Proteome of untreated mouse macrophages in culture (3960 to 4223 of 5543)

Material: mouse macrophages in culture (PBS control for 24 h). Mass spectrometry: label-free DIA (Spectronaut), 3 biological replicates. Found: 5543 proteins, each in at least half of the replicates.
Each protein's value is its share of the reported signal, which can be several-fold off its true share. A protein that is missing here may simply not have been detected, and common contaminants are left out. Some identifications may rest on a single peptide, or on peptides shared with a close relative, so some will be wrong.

| rank | gene | accession | protein name | amount (ppm) |
| --- | --- | --- | --- | --- |
| 3960 | Ptgs2 | Q05769 | Prostaglandin G/H synthase 2 | 12 |
| 3961 | Tbc1d10a | P58802 | TBC1 domain family member 10A | 12 |
| 3962 | Tfb1m | Q8JZM0 | Dimethyladenosine transferase 1, mitochondrial | 12 |
| 3963 | Mphosph10 | Q810V0 | U3 small nucleolar ribonucleoprotein protein MPP10 | 12 |
| 3964 | Snap47 | Q8R570 | Synaptosomal-associated protein 47 | 12 |
| 3965 | Hook2 | Q7TMK6 | Protein Hook homolog 2 | 12 |
| 3966 | Cdk7 | Q03147 | Cyclin-dependent kinase 7 | 12 |
| 3967 | Wwp1 | Q8BZZ3 | NEDD4-like E3 ubiquitin-protein ligase WWP1 | 12 |
| 3968 | Ate1 | Q9Z2A5 | Arginyl-tRNA--protein transferase 1 | 12 |
| 3969 | Gdap2 | Q9DBL2 | Ganglioside-induced differentiation-associated protein 2 | 12 |
| 3970 | Ncor2 | Q9WU42 | Nuclear receptor corepressor 2 | 12 |
| 3971 | Kif4 | P33174 | Chromosome-associated kinesin KIF4 | 12 |
| 3972 | Atp2c1 | Q80XR2 | Calcium-transporting ATPase type 2C member 1 | 12 |
| 3973 | Ada | P03958 | Adenosine deaminase | 12 |
| 3974 | Paxbp1 | P58501 | PAX3- and PAX7-binding protein 1 | 12 |
| 3975 | Clp1 | Q99LI9 | Polyribonucleotide 5'-hydroxyl-kinase Clp1 | 12 |
| 3976 | Brat1 | Q8C3R1 | Integrator complex assembly factor BRAT1 | 12 |
| 3977 | Serpine2 | Q07235 | Glia-derived nexin | 12 |
| 3978 | Junb | P09450 | Transcription factor JunB | 12 |
| 3979 | Papola | Q61183 | Poly(A) polymerase alpha | 12 |
| 3980 | Trim12a | Q99PQ1 | Tripartite motif-containing protein 12A | 12 |
| 3981 | Tubgcp2 | Q921G8 | Gamma-tubulin complex component 2 | 12 |
| 3982 | Ppwd1 | Q8CEC6 | Peptidylprolyl isomerase domain and WD repeat-containing protein 1 | 12 |
| 3983 | Ppil3 | Q9D6L8 | Peptidyl-prolyl cis-trans isomerase-like 3 | 12 |
| 3984 | Meak7 | Q8K0P3 | MTOR-associated protein MEAK7 | 12 |
| 3985 | Smg9 | Q9DB90 | Nonsense-mediated mRNA decay factor SMG9 | 12 |
| 3986 | Ngdn | Q9DB96 | Neuroguidin | 12 |
| 3987 | Med1 | Q925J9 | Mediator of RNA polymerase II transcription subunit 1 | 12 |
| 3988 | Prkch | P23298 | Protein kinase C eta type | 12 |
| 3989 | Cdkal1 | Q91WE6 | Threonylcarbamoyladenosine tRNA methylthiotransferase | 12 |
| 3990 | Trir | Q9D735 | Telomerase RNA component interacting RNase | 12 |
| 3991 | Agap3 | Q8VHH5 | Arf-GAP with GTPase, ANK repeat and PH domain-containing protein 3 | 12 |
| 3992 | Polr2l | P62876 | DNA-directed RNA polymerases I, II, and III subunit RPABC5 | 12 |
| 3993 | Hddc2 | Q3SXD3 | 5'-deoxynucleotidase HDDC2 | 12 |
| 3994 | Bag2 | Q91YN9 | BAG family molecular chaperone regulator 2 | 12 |
| 3995 | Stk25 | Q9Z2W1 | Serine/threonine-protein kinase 25 | 12 |
| 3996 | Mvb12a | Q78HU3 | Multivesicular body subunit 12A | 12 |
| 3997 | Cfap36 | Q8C6E0 | Cilia- and flagella-associated protein 36 | 12 |
| 3998 | Engase | Q8BX80 | Cytosolic endo-beta-N-acetylglucosaminidase | 12 |
| 3999 | Chaf1a | Q9QWF0 | Chromatin assembly factor 1 subunit A | 12 |
| 4000 | Cdc42se1 | Q8BHL7 | CDC42 small effector protein 1 | 12 |
| 4001 | Naprt | Q8CC86 | Nicotinate phosphoribosyltransferase | 12 |
| 4002 | Qrich1 | Q3UA37 | Transcriptional regulator QRICH1 | 12 |
| 4003 | Atpaf2 | Q91YY4 | ATP synthase mitochondrial F1 complex assembly factor 2 | 12 |
| 4004 | Osbpl1a | Q91XL9 | Oxysterol-binding protein-related protein 1 | 12 |
| 4005 | Itfg1 | Q99KW9 | T-cell immunomodulatory protein | 12 |
| 4006 | Btd | Q8CIF4 | Biotinidase | 12 |
| 4007 | Hexim1 | Q8R409 | Protein HEXIM1 | 12 |
| 4008 | Rhot2 | Q8JZN7 | Mitochondrial Rho GTPase 2 | 12 |
| 4009 | Qrsl1 | Q9CZN8 | Glutamyl-tRNA(Gln) amidotransferase subunit A, mitochondrial | 12 |
| 4010 | Triobp | Q99KW3 | TRIO and F-actin-binding protein | 12 |
| 4011 | Ecsit | Q9QZH6 | Evolutionarily conserved signaling intermediate in Toll pathway, mitochondrial | 12 |
| 4012 | Ceacam1 | P31809 | Cell adhesion molecule CEACAM1 | 12 |
| 4013 | Myd88 | P22366 | Myeloid differentiation primary response protein MyD88 | 12 |
| 4014 | Scd2/Scd1/Scd3 | P13011 | Stearoyl-CoA desaturase 2 | 12 |
| 4015 | Cyp4v2 | Q9DBW0 | Cytochrome P450 4V2 | 12 |
| 4016 | Usp19 | Q3UJD6 | Ubiquitin carboxyl-terminal hydrolase 19 | 12 |
| 4017 | Spryd4 | Q91WK1 | SPRY domain-containing protein 4 | 12 |
| 4018 | Sptb | P15508 | Spectrin beta chain, erythrocytic | 12 |
| 4019 | Cp | Q61147 | Ceruloplasmin | 12 |
| 4020 | Imp4 | Q8VHZ7 | U3 small nucleolar ribonucleoprotein protein IMP4 | 12 |
| 4021 | Cwf19l1 | Q8CI33 | CWF19-like protein 1 | 12 |
| 4022 | Acad11 | Q80XL6 | Acyl-CoA dehydrogenase family member 11 | 12 |
| 4023 | Mthfs | Q9D110 | 5-formyltetrahydrofolate cyclo-ligase | 12 |
| 4024 | Serpinb8 | O08800 | Serpin B8 | 12 |
| 4025 | Mapre3 | Q6PER3 | Microtubule-associated protein RP/EB family member 3 | 12 |
| 4026 | Dph5 | Q9CWQ0 | Diphthine methyl ester synthase | 12 |
| 4027 | Iigp1 | Q9QZ85 | Interferon-inducible GTPase 1 | 12 |
| 4028 | Nob1 | Q8BW10 | RNA-binding protein NOB1 | 12 |
| 4029 | Cog4 | Q8R1U1 | Conserved oligomeric Golgi complex subunit 4 | 12 |
| 4030 | Ints5 | Q8CHT3 | Integrator complex subunit 5 | 12 |
| 4031 | Hspbap1 | Q8BK58 | HSPB1-associated protein 1 | 12 |
| 4032 | Atp13a3 | Q5XF89 | Polyamine-transporting ATPase 13A3 | 12 |
| 4033 | Klhl9 | Q6ZPT1 | Kelch-like protein 9 | 12 |
| 4034 | Pafah2 | Q8VDG7 | Platelet-activating factor acetylhydrolase 2, cytoplasmic | 12 |
| 4035 | Ttc4 | Q8R3H9 | Tetratricopeptide repeat protein 4 | 12 |
| 4036 | Ttc7a | Q8BGB2 | Tetratricopeptide repeat protein 7A | 12 |
| 4037 | Polr1f | Q78WZ7 | DNA-directed RNA polymerase I subunit RPA43 | 12 |
| 4038 | Ccdc12 | Q8R344 | Coiled-coil domain-containing protein 12 | 12 |
| 4039 | Tnfaip8 | Q921Z5 | Tumor necrosis factor alpha-induced protein 8 | 12 |
| 4040 | Kntc1 | Q8C3Y4 | Kinetochore-associated protein 1 | 12 |
| 4041 | Pdlim4 | P70271 | PDZ and LIM domain protein 4 | 12 |
| 4042 | Nmnat1 | Q9EPA7 | Nicotinamide/nicotinic acid mononucleotide adenylyltransferase 1 | 12 |
| 4043 | Bcas3 | Q8CCN5 | BCAS3 microtubule associated cell migration factor | 12 |
| 4044 | Dop1b | Q3UHQ6 | Protein DOP1B | 12 |
| 4045 | Apbb2 | Q9DBR4 | Amyloid beta precursor protein binding family B member 2 | 12 |
| 4046 | Rbm33 | Q9CXK9 | RNA-binding protein 33 | 12 |
| 4047 | Rnaseh2c | Q9CQ18 | Ribonuclease H2 subunit C | 12 |
| 4048 | Wdr3 | Q8BHB4 | WD repeat-containing protein 3 | 12 |
| 4049 | Nes | Q6P5H2 | Nestin | 12 |
| 4050 | Atp9b | P98195 | Probable phospholipid-transporting ATPase IIB | 12 |
| 4051 | Timm17a | Q9Z0V8 | Mitochondrial import inner membrane translocase subunit Tim17-A | 12 |
| 4052 | Smg6 | P61406 | Telomerase-binding protein EST1A | 12 |
| 4053 | Mrpl52 | Q9D0Y8 | Large ribosomal subunit protein mL52 | 12 |
| 4054 | Gatc | Q8CBY0 | Glutamyl-tRNA(Gln) amidotransferase subunit C, mitochondrial | 12 |
| 4055 | Rtn4ip1 | Q924D0 | NAD(P)H oxidoreductase RTN4IP1, mitochondrial | 12 |
| 4056 | Cactin | Q9CS00 | Splicing factor Cactin | 12 |
| 4057 | Acy1 | Q99JW2 | Aminoacylase-1 | 12 |
| 4058 | Adar | Q99MU3 | Double-stranded RNA-specific adenosine deaminase | 12 |
| 4059 | Uckl1 | Q91YL3 | Uridine-cytidine kinase-like 1 | 12 |
| 4060 | Pstpip2 | Q99M15 | Proline-serine-threonine phosphatase-interacting protein 2 | 12 |
| 4061 | Eif2d | Q61211 | Eukaryotic translation initiation factor 2D | 12 |
| 4062 | Flcn | Q8QZS3 | Folliculin | 11 |
| 4063 | Trmt1l | A2RSY6 | tRNA (guanine(27)-N(2))-dimethyltransferase | 11 |
| 4064 | Ift22 | Q9DAI2 | Intraflagellar transport protein 22 homolog | 11 |
| 4065 | Cul4b | A2A432 | Cullin-4B | 11 |
| 4066 | Med11 | Q9D8C6 | Mediator of RNA polymerase II transcription subunit 11 | 11 |
| 4067 | Cnnm3 | Q32NY4 | Metal transporter CNNM3 | 11 |
| 4068 | Trim33 | Q99PP7 | E3 ubiquitin-protein ligase TRIM33 | 11 |
| 4069 | Rbbp5 | Q8BX09 | Retinoblastoma-binding protein 5 | 11 |
| 4070 | Ifit3 | Q64345 | Interferon-induced protein with tetratricopeptide repeats 3 | 11 |
| 4071 | Kif13a | Q9EQW7 | Kinesin-like protein KIF13A | 11 |
| 4072 | Pmvk | Q9D1G2 | Phosphomevalonate kinase | 11 |
| 4073 | Patl1 | Q3TC46 | Protein PAT1 homolog 1 | 11 |
| 4074 | Eif2b1 | Q99LC8 | Translation initiation factor eIF2B subunit alpha | 11 |
| 4075 | Zcchc10 | Q9CX48 | Zinc finger CCHC domain-containing protein 10 | 11 |
| 4076 | Dvl2 | Q60838 | Segment polarity protein dishevelled homolog DVL-2 | 11 |
| 4077 | Aars2 | Q14CH7 | Alanine--tRNA ligase, mitochondrial | 11 |
| 4078 | Araf | P04627 | Serine/threonine-protein kinase A-Raf | 11 |
| 4079 | Fahd1 | Q8R0F8 | Oxaloacetate tautomerase FAHD1, mitochondrial | 11 |
| 4080 | Armc6 | Q8BNU0 | Armadillo repeat-containing protein 6 | 11 |
| 4081 | Cxxc1 | Q9CWW7 | CXXC-type zinc finger protein 1 | 11 |
| 4082 | Arpc1a | Q9R0Q6 | Actin-related protein 2/3 complex subunit 1A | 11 |
| 4083 | Ifih1 | Q8R5F7 | Interferon-induced helicase C domain-containing protein 1 | 11 |
| 4084 | Smg8 | Q8VE18 | Nonsense-mediated mRNA decay factor SMG8 | 11 |
| 4085 | Zc3h6 | Q8BYK8 | Zinc finger CCCH domain-containing protein 6 | 11 |
| 4086 | Ube2b | P63147 | Ubiquitin-conjugating enzyme E2 B | 11 |
| 4087 | Ogfr | Q99PG2 | Opioid growth factor receptor | 11 |
| 4088 | Polr2j | O08740 | DNA-directed RNA polymerase II subunit RPB11 | 11 |
| 4089 | Ppp3r1 | Q63810 | Calcineurin subunit B type 1 | 11 |
| 4090 | Dmd | P11531 | Dystrophin | 11 |
| 4091 | Nucks1 | Q80XU3 | Nuclear ubiquitous casein and cyclin-dependent kinase substrate 1 | 11 |
| 4092 | Phactr4 | Q501J7 | Phosphatase and actin regulator 4 | 11 |
| 4093 | Noc3l | Q8VI84 | Nucleolar complex protein 3 homolog | 11 |
| 4094 | Ylpm1 | Q9R0I7 | YLP motif-containing protein 1 | 11 |
| 4095 | Ndufa1 | O35683 | NADH dehydrogenase [ubiquinone] 1 alpha subcomplex subunit 1 | 11 |
| 4096 | Calcoco1 | Q8CGU1 | Calcium-binding and coiled-coil domain-containing protein 1 | 11 |
| 4097 | Tubgcp3 | P58854 | Gamma-tubulin complex component 3 | 11 |
| 4098 | Nab2 | Q61127 | NGFI-A-binding protein 2 | 11 |
| 4099 | Rnf149 | Q3U2C5 | E3 ubiquitin-protein ligase RNF149 | 11 |
| 4100 | Chd2 | E9PZM4 | Chromodomain-helicase-DNA-binding protein 2 | 11 |
| 4101 | Mlf2 | Q99KX1 | Myeloid leukemia factor 2 | 11 |
| 4102 | Diablo | Q9JIQ3 | Diablo IAP-binding mitochondrial protein | 11 |
| 4103 | Ociad2 | Q9D8W7 | OCIA domain-containing protein 2 | 11 |
| 4104 | Helb | Q6NVF4 | DNA helicase B | 11 |
| 4105 | Ppox | P51175 | Protoporphyrinogen oxidase | 11 |
| 4106 | Ptrh1 | Q8BW00 | Probable peptidyl-tRNA hydrolase | 11 |
| 4107 | Msi2 | Q920Q6 | RNA-binding protein Musashi homolog 2 | 11 |
| 4108 | Ttc23l | A6H6E9 | Tetratricopeptide repeat protein 23-like | 11 |
| 4109 | Ctdspl2 | Q8BG15 | CTD small phosphatase-like protein 2 | 11 |
| 4110 | Mt-Cyb | P00158 | Cytochrome b | 11 |
| 4111 | Inpp5b | Q8K337 | Type II inositol 1,4,5-trisphosphate 5-phosphatase | 11 |
| 4112 | Hdac3 | O88895 | Histone deacetylase 3 | 11 |
| 4113 | Parg | O88622 | Poly(ADP-ribose) glycohydrolase | 11 |
| 4114 | Serinc1 | Q9QZI8 | Serine incorporator 1 | 11 |
| 4115 | Tsc22d4 | Q9EQN3 | TSC22 domain family protein 4 | 11 |
| 4116 | Mmab | Q9D273 | Corrinoid adenosyltransferase MMAB | 11 |
| 4117 | Sumf1 | Q8R0F3 | Formylglycine-generating enzyme | 11 |
| 4118 | Daam1 | Q8BPM0 | Disheveled-associated activator of morphogenesis 1 | 11 |
| 4119 | Pfkm | P47857 | ATP-dependent 6-phosphofructokinase, muscle type | 11 |
| 4120 | Mrps15 | Q9DC71 | Small ribosomal subunit protein uS15m | 11 |
| 4121 | Zdhhc5 | Q8VDZ4 | Palmitoyltransferase ZDHHC5 | 11 |
| 4122 | Mrpl3 | Q99N95 | Large ribosomal subunit protein uL3m | 11 |
| 4123 | Chuk | Q60680 | Inhibitor of nuclear factor kappa-B kinase subunit alpha | 11 |
| 4124 | Glmn | Q8BZM1 | Glomulin | 11 |
| 4125 | Osbpl3 | Q9DBS9 | Oxysterol-binding protein-related protein 3 | 11 |
| 4126 | Tyw1 | Q8BJM7 | S-adenosyl-L-methionine-dependent tRNA 4-demethylwyosine synthase TYW1 | 11 |
| 4127 | Tymp | Q99N42 | Thymidine phosphorylase | 11 |
| 4128 | Nrde2 | Q80XC6 | Nuclear exosome regulator NRDE2 | 11 |
| 4129 | Dlgap5 | Q8K4R9 | Disks large-associated protein 5 | 11 |
| 4130 | Crot | Q9DC50 | Peroxisomal carnitine O-octanoyltransferase | 11 |
| 4131 | Zc3h14 | Q8BJ05 | Zinc finger CCCH domain-containing protein 14 | 11 |
| 4132 | Fnbp4 | Q6ZQ03 | Formin-binding protein 4 | 11 |
| 4133 | Uqcc1 | Q9CWU6 | Ubiquinol-cytochrome c reductase complex assembly factor 1 | 11 |
| 4134 | Gpr89 | Q8BS95 | Golgi pH regulator | 11 |
| 4135 | Fahd2a | Q3TC72 | Oxaloacetate tautomerase Fahd2a, mitochondrial | 11 |
| 4136 | Slc35b4 | Q8CIA5 | Nucleotide sugar transporter SLC35B4 | 11 |
| 4137 | Chmp1b1 | Q99LU0 | Charged multivesicular body protein 1B1 | 11 |
| 4138 | Gstm5 | P48774 | Glutathione S-transferase Mu 5 | 11 |
| 4139 | Prkab1 | Q9R078 | 5'-AMP-activated protein kinase subunit beta-1 | 11 |
| 4140 | Ddx51 | Q6P9R1 | ATP-dependent RNA helicase DDX51 | 11 |
| 4141 | Hspg2 | Q05793 | Basement membrane-specific heparan sulfate proteoglycan core protein | 11 |
| 4142 | Tmem205 | Q91XE8 | Transmembrane protein 205 | 11 |
| 4143 | Cask | O70589 | Peripheral plasma membrane protein CASK | 11 |
| 4144 | Hgh1 | Q8C3I8 | Protein HGH1 homolog | 11 |
| 4145 | Phyhd1 | Q9DB26 | Phytanoyl-CoA dioxygenase domain-containing protein 1 | 11 |
| 4146 | Nudcd3 | Q8R1N4 | NudC domain-containing protein 3 | 11 |
| 4147 | Rdh13 | Q8CEE7 | Retinol dehydrogenase 13 | 11 |
| 4148 | Tmem230 | Q8CIB6 | Transmembrane protein 230 | 11 |
| 4149 | Cant1 | Q8VCF1 | Soluble calcium-activated nucleotidase 1 | 11 |
| 4150 | Pold3 | Q9EQ28 | DNA polymerase delta subunit 3 | 11 |
| 4151 | Xylt2 | Q9EPL0 | Xylosyltransferase 2 | 11 |
| 4152 | Guf1 | Q8C3X4 | Translation factor Guf1, mitochondrial | 11 |
| 4153 | Wdr75 | Q3U821 | WD repeat-containing protein 75 | 11 |
| 4154 | Fcgrt | Q61559 | IgG receptor FcRn large subunit p51 | 11 |
| 4155 | Fbxo3 | Q9DC63 | F-box only protein 3 | 11 |
| 4156 | Ascc1 | Q9D8Z1 | Activating signal cointegrator 1 complex subunit 1 | 11 |
| 4157 | Hirip3 | Q8BLH7 | HIRA-interacting protein 3 | 11 |
| 4158 | Irf5 | P56477 | Interferon regulatory factor 5 | 11 |
| 4159 | Alkbh3 | Q8K1E6 | Alpha-ketoglutarate-dependent dioxygenase alkB homolog 3 | 11 |
| 4160 | Spp1 | P10923 | Osteopontin | 11 |
| 4161 | Igf2bp3 | Q9CPN8 | Insulin-like growth factor 2 mRNA-binding protein 3 | 11 |
| 4162 | Ppp1r11 | Q8K1L5 | E3 ubiquitin-protein ligase PPP1R11 | 10 |
| 4163 | Zdhhc20 | Q5Y5T1 | Palmitoyltransferase ZDHHC20 | 10 |
| 4164 | Ubxn7 | Q6P5G6 | UBX domain-containing protein 7 | 10 |
| 4165 | Rif1 | Q6PR54 | Telomere-associated protein RIF1 | 10 |
| 4166 | Leo1 | Q5XJE5 | RNA polymerase-associated protein LEO1 | 10 |
| 4167 | Sirt5 | Q8K2C6 | NAD-dependent protein deacylase sirtuin-5, mitochondrial | 10 |
| 4168 | Bcs1l | Q9CZP5 | Mitochondrial chaperone BCS1 | 10 |
| 4169 | Appl2 | Q8K3G9 | DCC-interacting protein 13-beta | 10 |
| 4170 | Mrpl2 | Q9D773 | Large ribosomal subunit protein uL2m | 10 |
| 4171 | Ngly1 | Q9JI78 | Peptide-N(4)-(N-acetyl-beta-glucosaminyl)asparagine amidase | 10 |
| 4172 | Scfd2 | Q8BTY8 | Sec1 family domain-containing protein 2 | 10 |
| 4173 | Pde6d | O55057 | Retinal rod rhodopsin-sensitive cGMP 3',5'-cyclic phosphodiesterase subunit delta | 10 |
| 4174 | Prpf18 | Q8BM39 | Pre-mRNA-splicing factor 18 | 10 |
| 4175 | Pik3cb | Q8BTI9 | Phosphatidylinositol 4,5-bisphosphate 3-kinase catalytic subunit beta isoform | 10 |
| 4176 | Scyl3 | Q9DBQ7 | Protein-associating with the carboxyl-terminal domain of ezrin | 10 |
| 4177 | Ptgs1 | P22437 | Prostaglandin G/H synthase 1 | 10 |
| 4178 | Bad | Q61337 | Bcl2-associated agonist of cell death | 10 |
| 4179 | Oasl1 | Q8VI94 | 2'-5'-oligoadenylate synthase-like protein 1 | 10 |
| 4180 | Chmp1b2 | Q9CQD4 | Charged multivesicular body protein 1B2 | 10 |
| 4181 | Gemin5 | Q8BX17 | Gem-associated protein 5 | 10 |
| 4182 | Eef1akmt1 | Q9CY45 | EEF1A lysine methyltransferase 1 | 10 |
| 4183 | Pum1 | Q80U78 | Pumilio homolog 1 | 10 |
| 4184 | Thnsl1 | Q8BH55 | Threonine synthase-like 1 | 10 |
| 4185 | Rptor | Q8K4Q0 | Regulatory-associated protein of mTOR | 10 |
| 4186 | Avl9 | Q80U56 | Late secretory pathway protein AVL9 homolog | 10 |
| 4187 | Nudt9 | Q8BVU5 | ADP-ribose pyrophosphatase, mitochondrial | 10 |
| 4188 | Acsf3 | Q3URE1 | Malonate--CoA ligase ACSF3, mitochondrial | 10 |
| 4189 | Cdk13 | Q69ZA1 | Cyclin-dependent kinase 13 | 10 |
| 4190 | Kif15 | Q6P9L6 | Kinesin-like protein KIF15 | 10 |
| 4191 | Stard4 | Q99JV5 | StAR-related lipid transfer protein 4 | 10 |
| 4192 | Lhpp | Q9D7I5 | Phospholysine phosphohistidine inorganic pyrophosphate phosphatase | 10 |
| 4193 | Plxnc1 | Q9QZC2 | Plexin-C1 | 10 |
| 4194 | Wdr70 | Q3TWF6 | WD repeat-containing protein 70 | 10 |
| 4195 | Agpat3 | Q9D517 | 1-acyl-sn-glycerol-3-phosphate acyltransferase gamma | 10 |
| 4196 | Abcb8 | Q9CXJ4 | Mitochondrial potassium channel ATP-binding subunit | 10 |
| 4197 | Sgpp1 | Q9JI99 | Sphingosine-1-phosphate phosphatase 1 | 10 |
| 4198 | Prorsd1 | Q9D820 | Prolyl-tRNA synthetase associated domain-containing protein 1 | 10 |
| 4199 | Ndufaf3 | Q9JKL4 | NADH dehydrogenase [ubiquinone] 1 alpha subcomplex assembly factor 3 | 10 |
| 4200 | Nudt4 | Q8R2U6 | Diphosphoinositol polyphosphate phosphohydrolase 2 | 10 |
| 4201 | Slx9 | P58468 | Ribosome biogenesis protein SLX9 homolog | 10 |
| 4202 | Anapc2 | Q8BZQ7 | Anaphase-promoting complex subunit 2 | 10 |
| 4203 | Isl1 | P61372 | Insulin gene enhancer protein ISL-1 | 10 |
| 4204 | Ypel5 | P62700 | Protein yippee-like 5 | 10 |
| 4205 | Tomm5 | B1AXP6 | Mitochondrial import receptor subunit TOM5 homolog | 10 |
| 4206 | Cnot2 | Q8C5L3 | CCR4-NOT transcription complex subunit 2 | 10 |
| 4207 | Mtmr2 | Q9Z2D1 | Phosphatidylinositol-3,5-bisphosphate 3-phosphatase MTMR2 | 10 |
| 4208 | Mvk | Q9R008 | Mevalonate kinase | 10 |
| 4209 | Pex19 | Q8VCI5 | Peroxisomal biogenesis factor 19 | 10 |
| 4210 | Bckdha | P50136 | 2-oxoisovalerate dehydrogenase subunit alpha, mitochondrial | 10 |
| 4211 | Pbxip1 | Q3TVI8 | Pre-B-cell leukemia transcription factor-interacting protein 1 | 10 |
| 4212 | Rnf25 | Q9QZR0 | E3 ubiquitin-protein ligase RNF25 | 10 |
| 4213 | Shmt1 | P50431 | Serine hydroxymethyltransferase, cytosolic | 10 |
| 4214 | Ppan | Q91YU8 | Suppressor of SWI4 1 homolog | 10 |
| 4215 | Stxbp5 | Q8K400 | Syntaxin-binding protein 5 | 10 |
| 4216 | Pex11b | Q9Z210 | Peroxisomal membrane protein 11B | 10 |
| 4217 | Sun1 | Q9D666 | SUN domain-containing protein 1 | 10 |
| 4218 | Nhsl3 | A2A7S8 | NHS-like protein 3 | 10 |
| 4219 | Hdac6 | Q9Z2V5 | Protein deacetylase HDAC6 | 10 |
| 4220 | Col1a1 | P11087 | Collagen alpha-1(I) chain | 10 |
| 4221 | Tgfbr1 | Q64729 | TGF-beta receptor type-1 | 10 |
| 4222 | Nbeal2 | Q6ZQA0 | Neurobeachin-like protein 2 | 10 |
| 4223 | Jmjd6 | Q9ERI5 | Bifunctional arginine demethylase and lysyl-hydroxylase JMJD6 | 10 |